Mus musculus Apolipoprotein C-IV (Apoc4)

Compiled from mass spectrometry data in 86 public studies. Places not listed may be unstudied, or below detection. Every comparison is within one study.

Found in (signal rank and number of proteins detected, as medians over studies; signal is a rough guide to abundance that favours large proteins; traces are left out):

- blood plasma — #110 of 440 (19 studies, middle half 90 to 120)
- ascites — #210 of 1500 (2 studies, 94 to 330)
- blood plasma (Mus musculus with Candida albicans) — #98 of 300 (1 study)
- blood serum — #130 of 430 (6 studies, 81 to 280)
- cecal submucosal edema — #360 of 2100 (1 study)
- synovial fluid — #820 of 2000 (1 study)
- bloodstream-form parasites (Trypanosoma brucei brucei with Mus musculus) — #1700 of 5300 (1 study)
- liver — #2300 of 5500 (36 studies, middle half 1800 to 2700)
- primary hepatocytes — #2200 of 4900 (2 studies, 1500 to 2900)
- colon — #2900 of 7500 (1 study)
- heart — #2400 of 4400 (7 studies, 640 to 3700)
- gonadal white adipocytes — #3800 of 7600 (1 study)
- right atrium — #3500 of 5500 (1 study)
- left atrium — #3500 of 5500 (1 study)
- left ventricle — #3400 of 4900 (1 study)
- testis — #5400 of 9600 (2 studies, 3700 to 7000)

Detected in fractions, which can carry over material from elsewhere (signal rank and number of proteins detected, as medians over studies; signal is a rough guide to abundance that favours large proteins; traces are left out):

- blood serum, chylomicrons — #1 of 320 (1 study)
- blood serum, VLDL — #2 of 960 (1 study)
- blood serum, LDL — #5 of 400 (1 study)
- blood plasma, VLDL — #5 of 170 (1 study)
- blood serum, HDL — #22 of 610 (1 study)
- blood serum, depleted of abundant proteins — #72 of 780 (3 studies, 69 to 160)
- blood serum, glycoprotein enrichment — #150 of 600 (1 study)

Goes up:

- interscapular brown adipose tissue of mice; high-fat diet vs normal chow diet: 1.7x (n=4)
- intestinal epithelial cells isolated from the colon of mice; wild-type Citrobacter rodentium infection vs uninfected: 2.1x (n=2)
- liver tissue of adult male C57BL/6N mice on a high-fat diet; IMT vs vehicle, both on a high-fat diet: 1.8x (n=3)
- liver of male C57BL/6J mice; cold (5 °C) vs thermoneutral (30 °C), 3 weeks: 1.5x (n=8)
- liver of mice; high-fat diet vs low-fat diet: 1.5x (n=5)
- pancreas of mice; cerulein-induced acute pancreatitis vs sham: 3x (n=6)

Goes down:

- blood plasma of C57BL/6J wild-type mice; Candida albicans infection vs naive, in wild-type mice: 7.2x (n=6)
- blood plasma of 8-week-old C57BL/6J wild-type mice; yeast infection (72 h) vs naive, in wild-type mice: 7.1x (n=6)
- blood plasma of UM-HET3 mice; caloric restriction vs control diet: 2.2x (n=26)
- blood plasma of UM-HET3 mice; 17-alpha-estradiol vs control: 1.6x (n=27)
- blood plasma of haptoglobin-knockout mice; 5 days after Trypanosoma brucei brucei infection vs before infection, in haptoglobin-knockout mice: 1.7x (n=4)
- blood plasma of haptoglobin-knockout mice; 12 days after Trypanosoma brucei brucei infection vs before infection, in haptoglobin-knockout mice: 2.1x (n=3)
- serum of adult male DBA/2 mice; malaria-associated ARDS at 7 days post-infection vs uninfected control: 3.4x (n=4)
- serum of adult male DBA/2 mice; malaria-associated ARDS at 9 days post-infection vs uninfected control: 3x (n=4)
- DTT/ACN-treated serum of adult male DBA/2 mice; malaria-associated ARDS at 7 days post-infection vs uninfected control: 2.7x (n=4)
- DTT/ACN-treated serum of adult male DBA/2 mice; malaria-associated ARDS at 9 days post-infection vs uninfected control: 5x (n=4); this study has 2 more such comparisons
- serum of mice; H. pylori gavage (4 weeks) vs water gavage: 2.9x (n=6)
- heart tissue of mice; heterozygous Chchd10 mutant knock-in vs wild type: 1.7x (n=4)
- kidney of C57BL/6J mice; 4 weeks vs 1 week of age: 1.6x (n=10)
- cytoplasmic fraction of livers from 3-month-old C57BL/6 mice; hepatocyte-specific Atg7 knockout vs control: 1.9x
- liver of adult male CD2F1 mice; C26 tumour-bearing cachexia vs PBS control, both vehicle-treated: 2.2x (n=4)
- spleen of C57BL/6J mice; 4 weeks vs 1 week of age: 1.8x (n=10)